Thap11 – THAP domain-containing protein 11, Mus musculus

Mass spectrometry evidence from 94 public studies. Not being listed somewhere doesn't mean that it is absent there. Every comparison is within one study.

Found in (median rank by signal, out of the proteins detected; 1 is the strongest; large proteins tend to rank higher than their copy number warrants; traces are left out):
- glomerulus: rank 2300 of 7400 (2 studies, 1700 to 2900)
- T-cell blasts: rank 2100 of 4100 (1 study)
- thymus: rank 3000 of 7900 (2 studies, 2700 to 3300)
- liver-recruited macrophages: rank 2300 of 4600 (1 study)
- marginal zone B cells: rank 2400 of 4900 (1 study)
- splenic marginal zone B cells: rank 2400 of 4900 (1 study)
- spinal cord stem cell cultures: rank 3200 of 7700 (1 study)
- bone marrow pro/pre-B cells: rank 2400 of 4200 (1 study)
- retina: rank 2900 of 6100 (5 studies, 1500 to 4600)
- NIH-3T3 cells: rank 3000 of 5700 (1 study)
- spleen B cells: rank 3100 of 5900 (2 studies, 2500 to 3600)
- CD8+ T cells: rank 3300 of 6700 (7 studies, 3000 to 5400)
- B cells: rank 3400 of 6800 (2 studies, 2700 to 4100)
- bone marrow inflammatory monocytes: rank 3400 of 6700 (1 study)
- microglia: rank 3500 of 7000 (5 studies, 1500 to 4900)
- peritoneal macrophages: rank 3500 of 6800 (1 study)
- cultured microglia: rank 3600 of 7000 (1 study)
- blood myeloid cells: rank 3400 of 6000 (1 study)
- CD4+ T cells: rank 3400 of 6100 (5 studies, 2600 to 5200)
- T cells: rank 3600 of 6800 (2 studies, 3500 to 3700)
- lung tumor: rank 3000 of 4400 (1 study)
- J774A.1 cells: rank 3500 of 5900 (1 study)
- hematopoietic progenitor cells: rank 3700 of 6600 (1 study)
- astrocytes: rank 3800 of 6800 (2 studies, 3700 to 4000)
- spleen: rank 4200 of 8100 (5 studies, 3500 to 5700)
- embryonic stem cells: rank 3900 of 6600 (6 studies, 3200 to 4800)
- lung adenocarcinoma cells: rank 3600 of 5500 (1 study)
- embryonic fibroblasts: rank 4100 of 7300 (6 studies, 2800 to 5300)
- testis: rank 4500 of 8600 (1 study)
- kidney glomerulus: rank 4600 of 8800 (1 study)
- splenic red pulp macrophages: rank 4000 of 6400 (1 study)
- femur: rank 3900 of 6200 (1 study)
- muscle stem cells: rank 4200 of 6900 (1 study)
- pelvis: rank 3900 of 6100 (1 study)
- anterior presomitic mesoderm: rank 4400 of 7500 (1 study)
- Th2 cells: rank 4300 of 7200 (2 studies, 4200 to 4500)
- activated B cells: rank 4500 of 7800 (2 studies, 4500 to 4600)
- somites: rank 4400 of 7500 (1 study)
- kidney: rank 4500 of 7500 (2 studies, 3600 to 5300)
- blood progenitor cells: rank 4800 of 8300 (1 study)
- pluripotent stem cells: rank 4500 of 7000 (1 study)
- posterior presomitic mesoderm: rank 4700 of 7400 (1 study)
- hepatoma cells: rank 5200 of 8600 (1 study)
- ovary: rank 5000 of 7900 (1 study)
- lung: rank 5300 of 8800 (2 studies)
- BV-2 cells: rank 5100 of 8100 (1 study)
- ML-1 cells: rank 4900 of 7100 (1 study)
- MIN6 cells: rank 5400 of 8300 (1 study)
- spinal cord macrophages: rank 5500 of 8400 (1 study)
- fibroblasts: rank 5400 of 7900 (1 study)
- liver: rank 5400 of 7900 (2 studies, 4900 to 6000)
- hippocampal neurons: rank 5500 of 8000 (1 study)
- primary neurons: rank 6300 of 9200 (1 study)
- glomeruli: rank 6600 of 9700 (1 study)

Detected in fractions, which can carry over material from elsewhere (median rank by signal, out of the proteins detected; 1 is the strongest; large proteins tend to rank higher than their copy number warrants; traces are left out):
- C2C12 cells, nucleus: rank 1700 of 5800 (1 study)

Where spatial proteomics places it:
- nucleus: liver

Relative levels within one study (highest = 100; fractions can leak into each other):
- microglia 100, cultured microglia 14, BV-2 cells 5

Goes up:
- midostaurin (100 nM, 24 h) vs untreated, in subcellular fractions of mouse Ba/F3 cells expressing FLT3-ITD in the juxtamembrane domain: 1.7× (n=3)
- day 3 vs day 0 of reprogramming, wild-type, in mouse embryonic fibroblasts and early iPSC colonies during reprogramming with Yamanaka factors: 1.6× (n=3)
- day 3 vs day 0 of reprogramming, CYLD-deficient, in mouse embryonic fibroblasts and early iPSC colonies during reprogramming with Yamanaka factors: 1.6× (n=3)
- epiblast-like cells (48 h differentiation) vs naive embryonic stem cells, both wild type, in epiblast-like cells differentiated for 48 h from mouse J1 embryonic stem cells vs naive mouse J1 embryonic stem cells cultured in 2i/LIF: 2× (n=3)
- 120 h vs 0 h, in mouse embryonic stem cell-derived gastruloids: 1.5× (n=3)
- day 4 neutrophils vs day 0 progenitors, control cells, in neutrophils differentiated from mouse Hoxb8 cells for 4 days vs mouse Hoxb8 cell-derived progenitors, before differentiation: 1.5× (n=3)
- IgE and IL-33 vs untreated, in cultured primary mouse mast cells: 1.9× (n=4)
- IL-4 and IL-33 vs untreated, in cultured primary mouse mast cells: 1.5× (n=4)

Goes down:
- LPS + IL-4 stimulation vs naive, in primary B cells from mouse lymph nodes, activated in culture: 2.2× (n=3)
- activated vs naive, in primary B cells from mouse lymph nodes: 1.7× (n=3)
- LPS and IL-4 (24 h) vs naive, in CD19+ B cells sorted from lymph nodes of adult C57BL/6 mice: 1.7× (n=3)
- anti-CD40 + IL-4 (40 h) vs naive, in B cells purified from lymph nodes of adult C57BL/6 mice: 3.4× (n=3)
- anti-IgM (40 h) vs naive, in B cells purified from lymph nodes of adult C57BL/6 mice: 2.4× (n=3)
- anti-IgM + anti-CD40 (40 h) vs naive, in B cells purified from lymph nodes of adult C57BL/6 mice: 2.4× (n=3)
- anti-IgM + anti-CD40 + IL-4 (40 h) vs naive, in B cells purified from lymph nodes of adult C57BL/6 mice: 3.3× (n=3)
- anti-IgM + IL-4 (40 h) vs naive, in B cells purified from lymph nodes of adult C57BL/6 mice: 4.2× (n=3)
- Compound 27 Elovl1 inhibitor (5 days) vs vehicle, in cytoplasmic fraction of bone marrow cells from INR leukemic mice co-cultured with bone marrow endothelial cells: 1.7× (n=3)
- leukemia with heterozygous mutant IL7R vs control pro/pre-B cells, in sorted CD45-intermediate B220-intermediate IgM-negative pro- and pre-B cell precursors from bone marrow of mice: 1.9× (n=3)
- leukemia with homozygous mutant IL7R vs control pro/pre-B cells, in sorted CD45-intermediate B220-intermediate IgM-negative pro- and pre-B cell precursors from bone marrow of mice: 1.8× (n=3)
- CD3/CD28 stimulation for 48 h vs not stimulated, Foxk1 knockout, in CD8+ T cells from wild-type mice: 1.5× (n=4)
- serum/LIF steady state vs 2iL ground state, in mouse E14Tg2a embryonic stem cells: 1.6× (n=3)
- epiblast-like stem cells (72 h) vs 2iL ground state, in mouse E14Tg2a embryonic stem cells: 1.6× (n=3)
- 2iL to serum/LIF for 1 day vs 2iL, in mouse E14Tg2a embryonic stem cells: 1.6× (n=3)
- 2iL to serum/LIF for 3 days vs 2iL, in mouse E14Tg2a embryonic stem cells: 1.6× (n=3)
- CHIR99021 only (PD0325901 withdrawn) for 3 days vs 2iL, in mouse E14Tg2a embryonic stem cells: quantified only in 2iL control (n=3)
- postnatal day 5 vs day 2, in oocytes isolated from mouse ovaries: 1.9× (n=6)

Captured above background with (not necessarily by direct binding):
- wild-type Emu enhancer bait vs Emu enhancer with reversed CORE sequence bait, in DNA pull-downs from nuclear extracts of mouse 38B9 pre-B lymphoma cells: 4.3× (n=6)
- HA-IKZF1 wild-type pull-down vs control cells pull-down, in anti-HA pull-downs from mouse B3 pre-B cells: quantified only in IKZF1 wild type (n=3)
- Klf2 pull-down vs control pull-down, in nuclear extracts of mouse embryonic stem cells incubated with beads: 3× (n=2, technical repeats)